Proteins in pooled human nasopharyngeal and oropharyngeal swabs positive for SARS-CoV-2 (1 to 403 of 1209)

Combined nasopharyngeal and oropharyngeal swab specimens were collected into virus transport medium or saline from people whose infection was confirmed by RT-PCR. Samples with high viral loads were pooled, so each pool mixes material from more than one person. The proteins were digested on magnetic beads and analysed by untargeted shotgun mass spectrometry to find viral peptides that a rapid targeted diagnostic test could use.

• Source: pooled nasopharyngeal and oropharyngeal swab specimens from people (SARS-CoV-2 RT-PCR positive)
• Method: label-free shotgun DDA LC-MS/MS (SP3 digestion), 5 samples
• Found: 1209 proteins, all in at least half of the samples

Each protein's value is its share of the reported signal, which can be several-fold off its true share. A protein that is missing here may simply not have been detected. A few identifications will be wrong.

Rank	Gene	Protein id	Organism	Amount (ppm)	Seen in
1	ALB	P02768	Homo sapiens	94000	5/5
2	ACTG1/ACTB	P63261	Homo sapiens	37000	5/5
3	ALDH1A1	P00352	Homo sapiens	34000	5/5
4	SERPINB3	P29508	Homo sapiens	34000	5/5
5	GSTP1	P09211	Homo sapiens	27000	5/5
6	ANXA1	P04083	Homo sapiens	24000	5/5
7	ALDH3A1	P30838	Homo sapiens	23000	5/5
8	LTF	P02788	Homo sapiens	20000	5/5
9	IGHG1	P0DOX5	Homo sapiens	20000	5/5
10	IGHA1	P01876	Homo sapiens	17000	5/5
11	GSTA2	P09210	Homo sapiens	16000	5/5
12	HSP90AA1	P07900	Homo sapiens	14000	5/5
13	AMY1A	P04745	Homo sapiens	14000	5/5
14	PRDX1	Q06830	Homo sapiens	14000	5/5
15	HSPA8	P11142	Homo sapiens	13000	5/5
16	TUBB4B/TUBB4A	P68371	Homo sapiens	13000	5/5
17	CAPS	Q13938	Homo sapiens	12000	5/5
18	LYZ	P61626	Homo sapiens	11000	5/5
19	TUBA1B	P68363	Homo sapiens	11000	5/5
20	GAPDH	P04406	Homo sapiens	10000	5/5
21	HSPA1B/HSPA1A	P0DMV9	Homo sapiens	9800	5/5
22	PIGR	P01833	Homo sapiens	9500	5/5
23	ENO1	P06733	Homo sapiens	9100	5/5
24	PKM	P14618	Homo sapiens	8900	5/5
25	P0DOX7	P0DOX7	Homo sapiens	8300	5/5
26	YWHAZ	P63104	Homo sapiens	7600	5/5
27	H4C1	P62805	Homo sapiens	7400	5/5
28	EZR	P15311	Homo sapiens	7200	5/5
29	TF	P02787	Homo sapiens	7100	5/5
30	YWHAE	P62258	Homo sapiens	7000	5/5
31	HBB	P68871	Homo sapiens	6800	4/5
32	KRT4	P19013	Homo sapiens	6200	5/5
33	ALOX15	P16050	Homo sapiens	6000	5/5
34	EEF1A1/EEF1A1P5/EEF1A2	P68104	Homo sapiens	6000	5/5
35	ACTN4	O43707	Homo sapiens	5900	5/5
36	ANXA2/ANXA2P2	P07355	Homo sapiens	5800	5/5
37	TPI1	P60174	Homo sapiens	5600	5/5
38	ALDOA	P04075	Homo sapiens	5500	5/5
39	C3	P01024	Homo sapiens	4900	5/5
40	ZG16B	Q96DA0	Homo sapiens	4800	5/5
41	KRT19	P08727	Homo sapiens	4700	5/5
42	PGK1	P00558	Homo sapiens	4600	5/5
43	GSN	P06396	Homo sapiens	4600	5/5
44	BPIFB1	Q8TDL5	Homo sapiens	4600	5/5
45	IGLL5/IGLC1	P0DOX8	Homo sapiens	4400	5/5
46	KRT8	P05787	Homo sapiens	4300	5/5
47	ADH1C/ADH1A	P00326	Homo sapiens	4300	5/5
48	N	P0DTC9	Severe acute respiratory syndrome coronavirus 2	4200	5/5
49	HSP90AB1	P08238	Homo sapiens	4100	5/5
50	KRT13	P13646	Homo sapiens	3800	5/5
51	HNRNPA2B1	P22626	Homo sapiens	3700	5/5
52	H2AC14/H2AC12/H2AJ/…	Q99878	Homo sapiens	3700	5/5
53	NQO1	P15559	Homo sapiens	3600	5/5
54	H2BC13/H2BC14/H2BC15/…	Q99880	Homo sapiens	3500	5/5
55	GPI	P06744	Homo sapiens	3500	5/5
56	ANXA5	P08758	Homo sapiens	3500	5/5
57	TKT	P29401	Homo sapiens	3300	5/5
58	H3-3A/H3-4/H3C1/…	P84243	Homo sapiens	3200	5/5
59	EEF2	P13639	Homo sapiens	3100	5/5
60	LDHB	P07195	Homo sapiens	3100	5/5
61	HBA1	P69905	Homo sapiens	3100	4/5
62	ACTC1/ACTA1/ACTG2/…	P68032	Homo sapiens	3000	5/5
63	AGR2	O95994	Homo sapiens	3000	5/5
64	SERPINB1	P30740	Homo sapiens	2900	5/5
65	ADH7	P40394	Homo sapiens	2900	5/5
66	AKR1C1	Q04828	Homo sapiens	2900	5/5
67	MX1	P20591	Homo sapiens	2900	5/5
68	S100A8	P05109	Homo sapiens	2900	5/5
69	PGD	P52209	Homo sapiens	2800	5/5
70	AKR1A1	P14550	Homo sapiens	2800	5/5
71	CLTC	Q00610	Homo sapiens	2800	5/5
72	CSTB	P04080	Homo sapiens	2800	5/5
73	IGHG2	P01859	Homo sapiens	2700	5/5
74	P4HB	P07237	Homo sapiens	2700	5/5
75	MYH9	P35579	Homo sapiens	2700	5/5
76	MDH1	P40925	Homo sapiens	2600	5/5
77	PPIA	P62937	Homo sapiens	2600	5/5
78	WARS1	P23381	Homo sapiens	2600	5/5
79	FGG	P02679	Homo sapiens	2600	5/5
80	S100A9	P06702	Homo sapiens	2600	5/5
81	UBA1	P22314	Homo sapiens	2500	5/5
82	PDIA3	P30101	Homo sapiens	2500	5/5
83	CNDP2	Q96KP4	Homo sapiens	2400	5/5
84	SELENBP1	Q13228	Homo sapiens	2400	5/5
85	HP	P00738	Homo sapiens	2400	5/5
86	PRDX5	P30044	Homo sapiens	2300	5/5
87	NCL	P19338	Homo sapiens	2200	5/5
88	TALDO1	P37837	Homo sapiens	2200	5/5
89	GDI2	P50395	Homo sapiens	2100	5/5
90	VCP	P55072	Homo sapiens	2100	5/5
91	WDR1	O75083	Homo sapiens	2000	5/5
92	IGHM	P01871	Homo sapiens	2000	5/5
93	PRDX6	P30041	Homo sapiens	1900	5/5
94	JCHAIN	P01591	Homo sapiens	1900	5/5
95	CBR1	P16152	Homo sapiens	1900	5/5
96	DMBT1	Q9UGM3	Homo sapiens	1900	5/5
97	MVP	Q14764	Homo sapiens	1900	5/5
98	PEBP1	P30086	Homo sapiens	1900	5/5
99	PGAM1	P18669	Homo sapiens	1800	5/5
100	TGM3	Q08188	Homo sapiens	1800	5/5
101	IDH1	O75874	Homo sapiens	1800	5/5
102	HSPB1	P04792	Homo sapiens	1800	5/5
103	GSTA1	P08263	Homo sapiens	1800	5/5
104	LAP3	P28838	Homo sapiens	1700	5/5
105	UBA52/RPS27A/UBB/…	P62987	Homo sapiens	1700	5/5
106	LDHA	P00338	Homo sapiens	1700	5/5
107	FGB	P02675	Homo sapiens	1700	5/5
108	HSPA5	P11021	Homo sapiens	1700	5/5
109	CTSD	P07339	Homo sapiens	1700	5/5
110	C4B	P0C0L5	Homo sapiens	1700	5/5
111	H1-4/H1-3	P10412	Homo sapiens	1600	5/5
112	ATP5F1B	P06576	Homo sapiens	1600	5/5
113	TPPP3	Q9BW30	Homo sapiens	1600	5/5
114	NME2/NME2P1	P22392	Homo sapiens	1500	5/5
115	LCP1	P13796	Homo sapiens	1500	5/5
116	A2ML1	A8K2U0	Homo sapiens	1500	5/5
117	SAMHD1	Q9Y3Z3	Homo sapiens	1500	5/5
118	SERPINA1	P01009	Homo sapiens	1500	5/5
119	IQGAP1	P46940	Homo sapiens	1400	5/5
120	PFN1	P07737	Homo sapiens	1400	5/5
121	CALR	P27797	Homo sapiens	1400	5/5
122	DYNC1H1	Q14204	Homo sapiens	1400	5/5
123	SFN	P31947	Homo sapiens	1400	5/5
124	ARHGDIA	P52565	Homo sapiens	1400	5/5
125	CLIC1	O00299	Homo sapiens	1400	5/5
126	HNRNPK	P61978	Homo sapiens	1300	5/5
127	HNRNPA3	P51991	Homo sapiens	1300	5/5
128	CAP1	Q01518	Homo sapiens	1300	5/5
129	ANXA3	P12429	Homo sapiens	1300	5/5
130	XRCC6	P12956	Homo sapiens	1300	5/5
131	HMGB1	P09429	Homo sapiens	1200	5/5
132	IGHG3	P01860	Homo sapiens	1200	5/5
133	FGA	P02671	Homo sapiens	1200	5/5
134	STAT1	P42224	Homo sapiens	1200	5/5
135	P0DOX2	P0DOX2	Homo sapiens	1200	5/5
136	ISG15	P05161	Homo sapiens	1200	5/5
137	UGDH	O60701	Homo sapiens	1200	5/5
138	CES1	P23141	Homo sapiens	1200	5/5
139	AKR1C2	P52895	Homo sapiens	1200	5/5
140	MPO	P05164	Homo sapiens	1200	5/5
141	CFL1	P23528	Homo sapiens	1200	5/5
142	A2M	P01023	Homo sapiens	1100	5/5
143	HNRNPA1/HNRNPA1L2	P09651	Homo sapiens	1100	5/5
144	LCN2	P80188	Homo sapiens	1100	5/5
145	NANS	Q9NR45	Homo sapiens	1100	5/5
146	HSP90B1	P14625	Homo sapiens	1100	5/5
147	LGALS3	P17931	Homo sapiens	1100	5/5
148	YWHAB	P31946	Homo sapiens	1100	5/5
149	CAPN1	P07384	Homo sapiens	1100	5/5
150	MYL6	P60660	Homo sapiens	1000	5/5
151	TXNRD1	Q16881	Homo sapiens	1000	5/5
152	ARF1/ARF3	P84077	Homo sapiens	1000	5/5
153	AHCY	P23526	Homo sapiens	980	5/5
154	MSN	P26038	Homo sapiens	980	5/5
155	EIF4A1	P60842	Homo sapiens	970	5/5
156	CCT2	P78371	Homo sapiens	950	5/5
157	SORD	Q00796	Homo sapiens	940	5/5
158	DDX39B/DDX39A	Q13838	Homo sapiens	940	5/5
159	IGKC	P01834	Homo sapiens	940	5/5
160	RUVBL2	Q9Y230	Homo sapiens	900	5/5
161	CCT8	P50990	Homo sapiens	890	5/5
162	TXN	P10599	Homo sapiens	870	5/5
163	LEG1	Q6P5S2	Homo sapiens	860	5/5
164	RUVBL1	Q9Y265	Homo sapiens	860	5/5
165	EEF1G	P26641	Homo sapiens	860	5/5
166	MYH14	Q7Z406	Homo sapiens	840	5/5
167	KRT5	P13647	Homo sapiens	840	5/5
168	CAPN2	P17655	Homo sapiens	840	5/5
169	XRCC5	P13010	Homo sapiens	830	5/5
170	NPEPPS	P55786	Homo sapiens	800	5/5
171	UGP2	Q16851	Homo sapiens	800	5/5
172	IFIT1	P09914	Homo sapiens	800	5/5
173	HNRNPU	Q00839	Homo sapiens	800	5/5
174	CKB	P12277	Homo sapiens	790	5/5
175	ARPC2	O15144	Homo sapiens	780	5/5
176	PDCD6IP	Q8WUM4	Homo sapiens	780	5/5
177	LGALS3BP	Q08380	Homo sapiens	770	5/5
178	PPA1	Q15181	Homo sapiens	750	5/5
179	BPIFB2	Q8N4F0	Homo sapiens	740	5/5
180	PSMA7	O14818	Homo sapiens	740	5/5
181	IFIT2	P09913	Homo sapiens	740	5/5
182	CYCS	P99999	Homo sapiens	730	5/5
183	NPM1	P06748	Homo sapiens	730	5/5
184	IFIT3	O14879	Homo sapiens	730	5/5
185	HK1	P19367	Homo sapiens	710	5/5
186	SPTAN1	Q13813	Homo sapiens	700	5/5
187	PRDX2	P32119	Homo sapiens	690	5/5
188	TPT1	P13693	Homo sapiens	690	5/5
189	IGLC2/IGLC3/IGLC6	P0DOY2	Homo sapiens	690	5/5
190	LTA4H	P09960	Homo sapiens	680	5/5
191	PIP	P12273	Homo sapiens	670	5/5
192	G6PD	P11413	Homo sapiens	650	5/5
193	CRNN	Q9UBG3	Homo sapiens	640	5/5
194	PSMA1	P25786	Homo sapiens	630	5/5
195	HNRNPC/HNRNPCL4/HNRNPCL1/…	P07910	Homo sapiens	620	5/5
196	TGM2	P21980	Homo sapiens	620	5/5
197	TPM3	P06753	Homo sapiens	620	5/5
198	RPSA	P08865	Homo sapiens	600	5/5
199	HPX	P02790	Homo sapiens	600	5/5
200	ALDH9A1	P49189	Homo sapiens	600	5/5
201	MUC5B	Q9HC84	Homo sapiens	570	5/5
202	ATP1A1	P05023	Homo sapiens	570	5/5
203	PDIA4	P13667	Homo sapiens	560	5/5
204	PPIB	P23284	Homo sapiens	560	5/5
205	SSB	P05455	Homo sapiens	560	5/5
206	ACTR2	P61160	Homo sapiens	550	5/5
207	GLOD4	Q9HC38	Homo sapiens	550	5/5
208	RAN	P62826	Homo sapiens	550	5/5
209	CMPK1	P30085	Homo sapiens	540	5/5
210	PGM1	P36871	Homo sapiens	540	5/5
211	HNRNPD	Q14103	Homo sapiens	530	5/5
212	TUBB	P07437	Homo sapiens	530	5/5
213	TYMP	P19971	Homo sapiens	530	5/5
214	HNRNPF	P52597	Homo sapiens	530	5/5
215	IGKV2-29/IGKV2D-29/IGKV2D-26/…	A2NJV5	Homo sapiens	520	5/5
216	PSMA6	P60900	Homo sapiens	520	5/5
217	CAPZB	P47756	Homo sapiens	520	5/5
218	PSMA3	P25788	Homo sapiens	520	5/5
219	FBP1	P09467	Homo sapiens	510	5/5
220	CP	P00450	Homo sapiens	510	5/5
221	YWHAG	P61981	Homo sapiens	510	5/5
222	H1-5	P16401	Homo sapiens	500	5/5
223	PTGR1	Q14914	Homo sapiens	500	5/5
224	VCL	P18206	Homo sapiens	490	5/5
225	EML2	O95834	Homo sapiens	490	5/5
226	PSMB1	P20618	Homo sapiens	490	5/5
227	LCN1	P31025	Homo sapiens	480	5/5
228	SCIN	Q9Y6U3	Homo sapiens	480	5/5
229	KRT18	P05783	Homo sapiens	470	5/5
230	CAPG	P40121	Homo sapiens	470	5/5
231	EIF5A/EIF5A2	P63241	Homo sapiens	470	5/5
232	CAT	P04040	Homo sapiens	470	5/5
233	ST13/ST13P5/ST13P4	P50502	Homo sapiens	470	5/5
234	PSME2	Q9UL46	Homo sapiens	460	5/5
235	MUC5AC	P98088	Homo sapiens	460	5/5
236	ILF3	Q12906	Homo sapiens	460	5/5
237	ATP5F1A	P25705	Homo sapiens	450	5/5
238	VIM	P08670	Homo sapiens	450	5/5
239	SET/SETSIP	Q01105	Homo sapiens	450	5/5
240	IL1RN	P18510	Homo sapiens	450	5/5
241	BLVRB	P30043	Homo sapiens	450	5/5
242	RNPEP	Q9H4A4	Homo sapiens	450	5/5
243	PDIA6	Q15084	Homo sapiens	440	5/5
244	CCT6A	P40227	Homo sapiens	440	5/5
245	CAPNS1	P04632	Homo sapiens	440	5/5
246	CA6	P23280	Homo sapiens	440	5/5
247	ARHGDIB	P52566	Homo sapiens	440	5/5
248	SERPINB5	P36952	Homo sapiens	440	5/5
249	GSR	P00390	Homo sapiens	430	5/5
250	PSMA4	P25789	Homo sapiens	430	5/5
251	HSPH1	Q92598	Homo sapiens	430	5/5
252	SYNCRIP	O60506	Homo sapiens	430	5/5
253	CROCC	Q5TZA2	Homo sapiens	420	5/5
254	PABPC1	P11940	Homo sapiens	420	5/5
255	RPL6	Q02878	Homo sapiens	420	5/5
256	ACTR3	P61158	Homo sapiens	420	5/5
257	S100A6	P06703	Homo sapiens	420	5/5
258	RNH1	P13489	Homo sapiens	420	5/5
259	PSMB4	P28070	Homo sapiens	420	5/5
260	PSMA2	P25787	Homo sapiens	410	5/5
261	ACTN1	P12814	Homo sapiens	410	5/5
262	PSMA5	P28066	Homo sapiens	410	5/5
263	CAND1	Q86VP6	Homo sapiens	410	5/5
264	CALM3/CALM2/CALM1	P0DP25	Homo sapiens	400	5/5
265	CFB	P00751	Homo sapiens	400	5/5
266	GALM	Q96C23	Homo sapiens	400	5/5
267	RPS3	P23396	Homo sapiens	400	5/5
268	SERPINB4	P48594	Homo sapiens	390	5/5
269	CCT3	P49368	Homo sapiens	390	5/5
270	CLIC6	Q96NY7	Homo sapiens	390	5/5
271	CCT7	Q99832	Homo sapiens	390	5/5
272	SPTBN1	Q01082	Homo sapiens	390	5/5
273	TCP1	P17987	Homo sapiens	380	5/5
274	GCLC	P48506	Homo sapiens	370	5/5
275	TCN1	P20061	Homo sapiens	370	5/5
276	AKR1B10	O60218	Homo sapiens	370	5/5
277	PSMB8	P28062	Homo sapiens	370	5/5
278	H2BC21/H2BC3/H2BC17/…	Q16778	Homo sapiens	360	5/5
279	HSPA4	P34932	Homo sapiens	360	5/5
280	EEF1D	P29692	Homo sapiens	360	5/5
281	DDB1	Q16531	Homo sapiens	360	5/5
282	NAMPT	P43490	Homo sapiens	360	5/5
283	RAB1A	P62820	Homo sapiens	360	5/5
284	GSTO1	P78417	Homo sapiens	360	5/5
285	RAB6A/RAB6B	P20340	Homo sapiens	360	5/5
286	SOD2	P04179	Homo sapiens	350	5/5
287	HNRNPH1	P31943	Homo sapiens	350	5/5
288	RPLP0/RPLP0P6	P05388	Homo sapiens	350	5/5
289	GSS	P48637	Homo sapiens	350	5/5
290	GOT1	P17174	Homo sapiens	350	5/5
291	PDXK	O00764	Homo sapiens	350	5/5
292	CCT4	P50991	Homo sapiens	340	5/5
293	PYGL	P06737	Homo sapiens	340	5/5
294	YWHAQ	P27348	Homo sapiens	330	5/5
295	RAB11A/RAB11B	P62491	Homo sapiens	330	5/5
296	ADH5	P11766	Homo sapiens	330	5/5
297	MYL12A/MYL12B/MYL9	P19105	Homo sapiens	330	5/5
298	PSMD3	O43242	Homo sapiens	330	5/5
299	FABP5	Q01469	Homo sapiens	320	5/5
300	CAPZA1	P52907	Homo sapiens	320	5/5
301	GANAB	Q14697	Homo sapiens	320	5/5
302	CFH	P08603	Homo sapiens	320	5/5
303	FCGBP	Q9Y6R7	Homo sapiens	320	5/5
304	PSME1	Q06323	Homo sapiens	320	5/5
305	ADSS2	P30520	Homo sapiens	320	5/5
306	ILF2	Q12905	Homo sapiens	320	5/5
307	AKR7A2	O43488	Homo sapiens	320	5/5
308	ARPC4	P59998	Homo sapiens	320	5/5
309	S100A11	P31949	Homo sapiens	320	5/5
310	GLUD1/GLUD2	P00367	Homo sapiens	310	5/5
311	CORO1A	P31146	Homo sapiens	310	5/5
312	RAB7A	P51149	Homo sapiens	310	5/5
313	YWHAH	Q04917	Homo sapiens	310	5/5
314	COPB2	P35606	Homo sapiens	300	5/5
315	IGKV3-15/IGKV3D-15/IGKV3-7/…	P01624	Homo sapiens	300	5/5
316	TLN1	Q9Y490	Homo sapiens	300	5/5
317	EPHX1	P07099	Homo sapiens	300	5/5
318	FASN	P49327	Homo sapiens	300	5/5
319	AZGP1	P25311	Homo sapiens	300	5/5
320	CCT5	P48643	Homo sapiens	300	5/5
321	OTUB1	Q96FW1	Homo sapiens	300	5/5
322	CRYM	Q14894	Homo sapiens	300	5/5
323	PTBP1	P26599	Homo sapiens	300	5/5
324	SERPINB6	P35237	Homo sapiens	290	5/5
325	DPP3	Q9NY33	Homo sapiens	290	5/5
326	HNRNPL	P14866	Homo sapiens	290	5/5
327	BPIFA1	Q9NP55	Homo sapiens	290	5/5
328	DHX9	Q08211	Homo sapiens	290	5/5
329	AK1	P00568	Homo sapiens	290	5/5
330	PSMD6	Q15008	Homo sapiens	290	5/5
331	SFPQ	P23246	Homo sapiens	290	5/5
332	ATIC	P31939	Homo sapiens	290	5/5
333	AKR1C3	P42330	Homo sapiens	280	5/5
334	ATP6V1A	P38606	Homo sapiens	280	5/5
335	RACK1	P63244	Homo sapiens	280	5/5
336	KPNB1	Q14974	Homo sapiens	280	5/5
337	PFKP	Q01813	Homo sapiens	270	5/5
338	ARPC1B	O15143	Homo sapiens	270	5/5
339	MDH2	P40926	Homo sapiens	270	5/5
340	TSN	Q15631	Homo sapiens	260	5/5
341	ABHD14B	Q96IU4	Homo sapiens	260	5/5
342	RRBP1	Q9P2E9	Homo sapiens	260	5/5
343	COPA	P53621	Homo sapiens	260	5/5
344	STIP1	P31948	Homo sapiens	260	5/5
345	ANP32B	Q92688	Homo sapiens	260	5/5
346	PSMB3	P49720	Homo sapiens	250	5/5
347	AKR1B1	P15121	Homo sapiens	250	5/5
348	CTSB	P07858	Homo sapiens	250	5/5
349	IGHV3-7/IGHV3-48/IGHV3-11/…	P01780	Homo sapiens	250	5/5
350	PFN2	P35080	Homo sapiens	250	5/5
351	GOT2	P00505	Homo sapiens	250	5/5
352	IGHV3-74/IGHV3-53/IGHV3-66/…	A0A0B4J1X5	Homo sapiens	250	5/5
353	GBP1	P32455	Homo sapiens	250	5/5
354	ELANE	P08246	Homo sapiens	250	5/5
355	HSPD1	P10809	Homo sapiens	240	5/5
356	USP5	P45974	Homo sapiens	240	5/5
357	PSMD2	Q13200	Homo sapiens	240	5/5
358	GDI1	P31150	Homo sapiens	240	5/5
359	RPS15A	P62244	Homo sapiens	240	5/5
360	ERO1A	Q96HE7	Homo sapiens	240	5/5
361	IGKV3-20	P01619	Homo sapiens	240	5/5
362	DARS1	P14868	Homo sapiens	230	5/5
363	MACROH2A1	O75367	Homo sapiens	230	5/5
364	NAP1L4	Q99733	Homo sapiens	230	5/5
365	ESD	P10768	Homo sapiens	230	5/5
366	IGKV3-11/IGKV3D-11	P04433	Homo sapiens	230	5/5
367	ANXA11	P50995	Homo sapiens	230	5/5
368	KRT6A/KRT6C	P02538	Homo sapiens	230	5/5
369	NUCB2	P80303	Homo sapiens	230	5/5
370	S100A4	P26447	Homo sapiens	220	5/5
371	IMPA1	P29218	Homo sapiens	220	5/5
372	PGM2	Q96G03	Homo sapiens	220	5/5
373	SERPINA3	P01011	Homo sapiens	220	5/5
374	B2M	P61769	Homo sapiens	220	5/5
375	CBR3	O75828	Homo sapiens	220	5/5
376	NUDC	Q9Y266	Homo sapiens	220	5/5
377	ACO2	Q99798	Homo sapiens	220	5/5
378	GC	P02774	Homo sapiens	220	5/5
379	NAP1L1	P55209	Homo sapiens	210	5/5
380	NARS1	O43776	Homo sapiens	210	5/5
381	PPP1CB	P62140	Homo sapiens	210	5/5
382	DDAH1	O94760	Homo sapiens	210	5/5
383	KARS1	Q15046	Homo sapiens	210	5/5
384	BLVRA	P53004	Homo sapiens	210	5/5
385	XPNPEP1	Q9NQW7	Homo sapiens	210	5/5
386	RPL7	P18124	Homo sapiens	210	5/5
387	GGCT	O75223	Homo sapiens	210	5/5
388	RSPH9	Q9H1X1	Homo sapiens	210	5/5
389	CLU	P10909	Homo sapiens	200	5/5
390	PSMB2	P49721	Homo sapiens	200	5/5
391	PPP2R1A	P30153	Homo sapiens	200	5/5
392	DNPH1	O43598	Homo sapiens	200	5/5
393	PARK7	Q99497	Homo sapiens	200	5/5
394	HDGF	P51858	Homo sapiens	200	5/5
395	PGLS	O95336	Homo sapiens	200	5/5
396	PCBP1	Q15365	Homo sapiens	200	5/5
397	APOA1	P02647	Homo sapiens	200	5/5
398	EIF3A	Q14152	Homo sapiens	200	5/5
399	H1-0	P07305	Homo sapiens	190	5/5
400	RPL5	P46777	Homo sapiens	190	5/5
401	SEPTIN9	Q9UHD8	Homo sapiens	190	5/5
402	NAGK	Q9UJ70	Homo sapiens	190	5/5
403	RSPH1	Q8WYR4	Homo sapiens	190	5/5

Most of the list is host material typical of upper-airway secretions and lining cells: mucosal defence proteins such as lactotransferrin, lysozyme, BPIFB1, the polymeric immunoglobulin receptor and IgA, and epithelial enzymes like ALDH1A1, ALDH3A1 and glutathione S-transferases. Squamous keratins 4 and 13 and salivary amylase come from the oropharyngeal part of the swab, while albumin, immunoglobulin G and haemoglobin reflect plasma and blood in the secretions. The viral nucleoprotein, the most abundant SARS-CoV-2 protein in infected material, is detected among the host proteins. Values are each protein's share of the total protein signal in the sample, not absolute amounts.